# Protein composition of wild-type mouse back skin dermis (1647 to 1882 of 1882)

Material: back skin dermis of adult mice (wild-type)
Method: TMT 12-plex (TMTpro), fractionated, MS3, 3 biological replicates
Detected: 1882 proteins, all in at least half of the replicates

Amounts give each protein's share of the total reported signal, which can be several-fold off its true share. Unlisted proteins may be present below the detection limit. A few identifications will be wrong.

Pgm2: 16 ppm
Ghitm: 16 ppm
Tmem38b: 15 ppm
Acp6: 15 ppm
Hebp1: 15 ppm
Pign: 15 ppm
Soat1: 15 ppm
Galk2: 15 ppm
U2surp: 15 ppm
Psme4: 15 ppm
Ndufa10: 15 ppm
Cd38: 15 ppm
Dip2b: 15 ppm
Actl6b/Actl6a: 15 ppm
Loxl2: 15 ppm
Map1s: 15 ppm
Ccar1: 15 ppm
Dkc1: 15 ppm
Smpd2: 15 ppm
Swap70: 15 ppm
Dusp3: 15 ppm
Fdxr: 14 ppm
Dnaja1: 14 ppm
Nans: 14 ppm
Ssr1: 14 ppm
Dnase2: 14 ppm
Numa1: 14 ppm
Cops5: 14 ppm
Enpp3: 14 ppm
Nek7: 14 ppm
Pon3: 14 ppm
Adss1: 14 ppm
Akt2: 14 ppm
RO60: 14 ppm
Kyat3: 14 ppm
Matr3: 14 ppm
Dennd10: 14 ppm
Magoh/Magohb: 14 ppm
Usp39: 14 ppm
Ctbp1: 14 ppm
Sart3: 14 ppm
Parp1: 13 ppm
Mocs1: 13 ppm
Xpo7: 13 ppm
Vnn1: 13 ppm
S100a1: 13 ppm
Usp10: 13 ppm
Pik3r4: 13 ppm
Atp6v0a2: 13 ppm
Rftn1: 13 ppm
Sin3a: 13 ppm
Flii: 13 ppm
Gbe1: 13 ppm
Myl12b: 13 ppm
Plcg2: 13 ppm
Uba6: 13 ppm
Cpa4: 13 ppm
Vwa8: 12 ppm
Fuca1: 12 ppm
Rpl30: 12 ppm
Farp1: 12 ppm
Mpc2/Znf142: 12 ppm
Lemd3: 12 ppm
Pycr2/Pycr1: 12 ppm
Dis3: 12 ppm
Apip: 12 ppm
Sccpdh: 12 ppm
Ugt1a1: 12 ppm
Eps15l1: 12 ppm
Rab27a: 12 ppm
Arap1: 12 ppm
Poglut3: 12 ppm
Pld2: 11 ppm
Rab4b: 11 ppm
Wdfy1: 11 ppm
Keap1: 11 ppm
Cdk5/Cdk1/Cdk3/…: 11 ppm
Tcirg1: 11 ppm
Rab21: 11 ppm
Serpina12: 11 ppm
Mars1: 11 ppm
Naxe: 11 ppm
Puf60: 11 ppm
Rap1gds1: 11 ppm
Rigi: 11 ppm
Dst: 11 ppm
Casp1: 11 ppm
Itpa: 11 ppm
Psmd5: 11 ppm
Abhd14b: 11 ppm
Ndufb6: 11 ppm
Sec23b: 11 ppm
Sh3gl1: 11 ppm
Col17a1: 11 ppm
Ipo11: 11 ppm
Krtap15-1: 11 ppm
Sppl2a: 11 ppm
Tmx2: 11 ppm
Cops8: 10 ppm
Vps51: 10 ppm
Mamdc2: 10 ppm
Bpgm: 10 ppm
Txndc17: 9.9 ppm
Slc25a22: 9.8 ppm
Npr2: 9.8 ppm
Acacb: 9.7 ppm
Cyb5b: 9.7 ppm
Abcb1a: 9.7 ppm
Abcb10: 9.6 ppm
Larp4: 9.6 ppm
Get4: 9.6 ppm
Prg2: 9.6 ppm
Aimp1: 9.6 ppm
Ecm1: 9.5 ppm
Commd10: 9.5 ppm
Sort1: 9.5 ppm
Ecm2: 9.3 ppm
Purb: 9.2 ppm
Slc35b2: 9.2 ppm
Rps5: 9.2 ppm
Sntb1: 9.2 ppm
Stim1: 9 ppm
Akap12: 9 ppm
Ube3a: 8.9 ppm
Cdc42bpb: 8.8 ppm
Ccdc134: 8.8 ppm
Psmc5: 8.8 ppm
Eif3i: 8.7 ppm
Ak1: 8.7 ppm
Galnt1/Galnt13: 8.7 ppm
Tsnax: 8.5 ppm
H6pd: 8.5 ppm
Baiap2: 8.4 ppm
Timm50: 8.2 ppm
Prps1l1: 8.1 ppm
Ilf2: 8.1 ppm
Smarcc1/Smarcc2: 8.1 ppm
Fhl3: 8 ppm
Lrrc9: 7.9 ppm
Abcg2: 7.9 ppm
Sdk2: 7.9 ppm
Mfn1/Mfn2: 7.8 ppm
Med16: 7.8 ppm
Xrcc6: 7.7 ppm
Gstt1: 7.6 ppm
Snx17: 7.6 ppm
Hnrnpf: 7.6 ppm
Cyth3/Cyth2: 7.3 ppm
Dnm3: 7.3 ppm
Plcd1: 7.2 ppm
Gfpt1: 7.2 ppm
Gapvd1: 7.2 ppm
Xrn2: 7.1 ppm
Parvb: 7 ppm
Fa2h: 6.9 ppm
Aaas: 6.7 ppm
Fahd2a: 6.7 ppm
Afdn: 6.6 ppm
Plvap: 6.6 ppm
Nccrp1: 6.6 ppm
Obsl1: 6.6 ppm
Sorbs2: 6.5 ppm
Sbspon: 6.4 ppm
Eif3m: 6.4 ppm
Tspan8: 6.2 ppm
Gsdmd: 6.2 ppm
Arfgap1: 6 ppm
Sf3b2: 5.9 ppm
Vps11: 5.9 ppm
Ncald: 5.9 ppm
Lsm8: 5.9 ppm
Syne2: 5.9 ppm
Gpr89: 5.8 ppm
Api5: 5.7 ppm
Acox3: 5.7 ppm
Il16: 5.7 ppm
Ipo9: 5.6 ppm
Vps35l: 5.5 ppm
Pacs1: 5.5 ppm
Adprs: 5.3 ppm
Arfgef1/Arfgef2: 5.3 ppm
Dsg3: 5.3 ppm
Cops3: 5.3 ppm
Ubr4: 5.3 ppm
Serpina3m: 5.2 ppm
Mark3: 5.2 ppm
Pafah1b2: 5.1 ppm
Rbm39: 4.9 ppm
Prkar1a: 4.9 ppm
Dcakd: 4.8 ppm
Ints11: 4.7 ppm
Urah: 4.7 ppm
Trrap: 4.6 ppm
Usp15/Usp11/Usp4: 4.6 ppm
Asap2: 4.5 ppm
Trpv4: 4.4 ppm
Psmd7: 4.4 ppm
Fmo5: 4.3 ppm
Ptbp3: 4.2 ppm
Crk: 4.2 ppm
Ube2j1: 4.2 ppm
Polr1c: 4.1 ppm
Smap1: 4.1 ppm
P3h1: 4.1 ppm
Pbxip1: 4.1 ppm
Anapc4: 4 ppm
Endod1: 3.9 ppm
Smpd1: 3.8 ppm
Iigp1: 3.8 ppm
Cspg4: 3.7 ppm
Mtrex: 3.7 ppm
Klc1: 3.6 ppm
Slc27a1: 3.6 ppm
Gpc4: 3.5 ppm
Pnn: 3.3 ppm
Plcb3: 3.3 ppm
Reck: 3.2 ppm
Arhgef6/Arhgef7: 3 ppm
Vangl1: 3 ppm
Cab39l: 2.9 ppm
Txnrd3: 2.9 ppm
Faf2: 2.7 ppm
Ankfy1: 2.6 ppm
Ecpas: 2.6 ppm
Cd14: 2.5 ppm
Arl8b: 2.5 ppm
Dbnl: 2.4 ppm
Ufl1: 2.4 ppm
Uba5: 2.1 ppm
Pltp: 1.9 ppm
Cbx3: 1.7 ppm
Fcho2: 1.7 ppm
Ppme1: 1.4 ppm
Fmnl3/Fmnl2: 0.94 ppm
Gtf2e1: 0.86 ppm
Psmd4: 0.56 ppm